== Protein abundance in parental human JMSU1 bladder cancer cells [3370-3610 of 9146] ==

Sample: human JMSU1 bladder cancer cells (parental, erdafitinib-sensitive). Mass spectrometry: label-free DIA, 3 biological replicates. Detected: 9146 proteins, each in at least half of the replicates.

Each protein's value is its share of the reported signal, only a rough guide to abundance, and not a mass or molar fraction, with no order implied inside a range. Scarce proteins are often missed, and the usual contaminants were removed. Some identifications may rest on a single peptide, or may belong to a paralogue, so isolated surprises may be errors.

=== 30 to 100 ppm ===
  ADGRL2 [O95490]
  ADK [P55263]
  ALG1 [Q9BT22]
  ALG2 [Q9H553]
  ALKBH4 [Q9NXW9]
  ALX1 [Q15699]
  ANKZF1 [Q9H8Y5]
  ANO10 [Q9NW15]
  AP1S2 [P56377]
  AP3S1 [Q92572]
  AP3S2 [P59780]
  APRT [P07741]
  ARMC8 [Q8IUR7]
  ARMCX2 [Q7L311]
  ARPC1A [Q92747]
  ASXL1 [Q8IXJ9]
  ATG9A [Q7Z3C6]
  ATP2B1 [P20020]
  ATP5F1C [P36542]
  B4GAT1 [O43505]
  BICD1 [Q96G01]
  BLTP2 [Q14667]
  BOP1 [Q14137]
  BPNT1 [O95861]
  BRD2 [P25440]
  BRPF3 [Q9ULD4]
  C4BPA [P04003]
  CASP9 [P55211]
  CBFB [Q13951]
  CBL [P22681]
  CBX8 [Q9HC52]
  CCDC50 [Q8IVM0]
  CCDC51 [Q96ER9]
  CCDC80 [Q76M96]
  CCNT1 [O60563]
  CDK11A [Q9UQ88]
  CGGBP1 [Q9UFW8]
  CHD3 [Q12873]
  CHST14 [Q8NCH0]
  CIC [Q96RK0]
  CISD1 [Q9NZ45]
  CLASP1 [Q7Z460]
  CLCN2 [P51788]
  CLP1 [Q92989]
  CLPB [Q9H078]
  CLPX [O76031]
  COBLL1 [Q53SF7]
  COG1 [Q8WTW3]
  COPB2 [P35606]
  CRABP2 [P29373]
  CROCC [Q5TZA2]
  CTDNEP1 [O95476]
  CWF19L1 [Q69YN2]
  CYCS [P99999]
  CYFIP1 [Q7L576]
  CYTH3 [O43739]
  DDX19A [Q9NUU7]
  DDX39B [Q13838]
  DDX59 [Q5T1V6]
  DHCR7 [Q9UBM7]
  DHPS [P49366]
  DHTKD1 [Q96HY7]
  DHX34 [Q14147]
  DHX8 [Q14562]
  DIP2A [Q14689]
  DLGAP4 [Q9Y2H0]
  DMXL1 [Q9Y485]
  DNAAF10 [Q96MX6]
  DOCK9 [Q9BZ29]
  DSP [P15924]
  DYNC1I2 [Q13409]
  DYNC1LI2 [O43237]
  EEFSEC [P57772]
  EFL1 [Q7Z2Z2]
  EGLN1 [Q9GZT9]
  EIF2A [Q9BY44]
  EIF2B3 [Q9NR50]
  EIF3E [P60228]
  ELP1 [O95163]
  ENAH [Q8N8S7]
  ERGIC2 [Q96RQ1]
  ETHE1 [O95571]
  EXOC5 [O00471]
  FASTK [Q14296]
  FASTKD2 [Q9NYY8]
  FCHO2 [Q0JRZ9]
  FKBP11 [Q9NYL4]
  FLVCR1 [Q9Y5Y0]
  GCNT1 [Q02742]
  GMFB [P60983]
  GNL1 [P36915]
  GSTM1 [P09488]
  GSTM3 [P21266]
  HBS1L [Q9Y450]
  HDAC5 [Q9UQL6]
  HELLS [Q9NRZ9]
  HELZ2 [Q9BYK8]
  HPRT1 [P00492]
  HPS6 [Q86YV9]
  IFT172 [Q9UG01]
  IMPA1 [P29218]
  INTS9 [Q9NV88]
  IRS2 [Q9Y4H2]
  ITGA1 [P56199]
  KBTBD6 [Q86V97]
  KCTD14 [Q9BQ13]
  KIF7 [Q2M1P5]
  KNTC1 [P50748]
  LAMC2 [Q13753]
  LANCL1 [O43813]
  LEMD2 [Q8NC56]
  LLGL1 [Q15334]
  LMCD1 [Q9NZU5]
  LRRC14 [Q15048]
  MAPKAPK3 [Q16644]
  MAST2 [Q6P0Q8]
  MCM3AP [O60318]
  MCTS1 [Q9ULC4]
  MELK [Q14680]
  MGAT1 [P26572]
  MGMT [P16455]
  NCOA7 [Q8NI08]
  NCS1 [P62166]
  NDC1 [Q9BTX1]
  NDEL1 [Q9GZM8]
  NDUFA9 [Q16795]
  NDUFAF2 [Q8N183]
  NDUFB6 [O95139]
  NFIB [O00712]
  NIBAN1 [Q9BZQ8]
  NOPCHAP1 [Q8N5I9]
  NPAT [Q14207]
  NSUN6 [Q8TEA1]
  NT5C3A [Q9H0P0]
  NUDCD2 [Q8WVJ2]
  NUDT5 [Q9UKK9]
  NUP188 [Q5SRE5]
  OAT [P04181]
  OCRL [Q01968]
  ORC6 [Q9Y5N6]
  P3H4 [Q92791]
  PAFAH2 [Q99487]
  PALD1 [Q9ULE6]
  PARP9 [Q8IXQ6]
  PASK [Q96RG2]
  PCSK9 [Q8NBP7]
  PCTP [Q9UKL6]
  PEX19 [P40855]
  PHF23 [Q9BUL5]
  PIAS4 [Q8N2W9]
  PIK3CD [O00329]
  PLA2G15 [Q8NCC3]
  PLOD2 [O00469]
  PLPP6 [Q8IY26]
  POLR2G [P62487]
  PPM1B [O75688]
  PPP1R13B [Q96KQ4]
  PROS1 [P07225]
  PRPF39 [Q86UA1]
  PRR14 [Q9BWN1]
  PRRC2A [P48634]
  PTAR1 [Q7Z6K3]
  PTK7 [Q13308]
  PTPN9 [P43378]
  PTRH1 [Q86Y79]
  PUM3 [Q15397]
  PUS7L [Q9H0K6]
  RAB14 [P61106]
  RAB6A [P20340]
  RAD1 [O60671]
  RBM15B [Q8NDT2]
  RFX7 [Q2KHR2]
  RHOF [Q9HBH0]
  RPL32 [P62910]
  RPL36A [P83881]
  RRAGA [Q7L523]
  RXRB [P28702]
  SARS2 [Q9NP81]
  SCPEP1 [Q9HB40]
  SDCCAG8 [Q86SQ7]
  SEC16A [O15027]
  SEMA4C [Q9C0C4]
  SEPSECS [Q9HD40]
  SETD1A [O15047]
  SETX [Q7Z333]
  SH2D5 [Q6ZV89]
  SINHCAF [Q9NP50]
  SLC19A1 [P41440]
  SLC23A2 [Q9UGH3]
  SLC35C2 [Q9NQQ7]
  SMARCAD1 [Q9H4L7]
  SMARCC2 [Q8TAQ2]
  SMS [P52788]
  SMYD3 [Q9H7B4]
  SNX24 [Q9Y343]
  SSBP4 [Q9BWG4]
  STAMBP [O95630]
  STX10 [O60499]
  STYX [Q8WUJ0]
  TANGO6 [Q9C0B7]
  TARDBP [Q13148]
  TATDN1 [Q6P1N9]
  TATDN2 [Q93075]
  TBCC [Q15814]
  TIMM50 [Q3ZCQ8]
  TIMM9 [Q9Y5J7]
  TMEM177 [Q53S58]
  TMEM237 [Q96Q45]
  TMEM67 [Q5HYA8]
  TMEM9 [Q9P0T7]
  TMLHE [Q9NVH6]
  TNRC18 [O15417]
  TP53BP1 [Q12888]
  TPD52 [P55327]
  TPM2 [P07951]
  TRAF7 [Q6Q0C0]
  TRIM21 [P19474]
  TSG101 [Q99816]
  TTLL4 [Q14679]
  TUFT1 [Q9NNX1]
  TUSC3 [Q13454]
  TYW1 [Q9NV66]
  UBE2C [O00762]
  UBE2G2 [P60604]
  UCK2 [Q9BZX2]
  USP13 [Q92995]
  UTP3 [Q9NQZ2]
  VPS26A [O75436]
  VPS33B [Q9H267]
  VPS4B [O75351]
  WAC [Q9BTA9]
  WDR62 [O43379]
  WWOX [Q9NZC7]
  XPR1 [Q9UBH6]
  XXYLT1 [Q8NBI6]
  YIF1A [O95070]
  ZFP36L1 [Q07352]
  ZFYVE1 [Q9HBF4]
  ZNF414 [Q96IQ9]
  ZNF444 [Q8N0Y2]
  ZNF703 [Q9H7S9]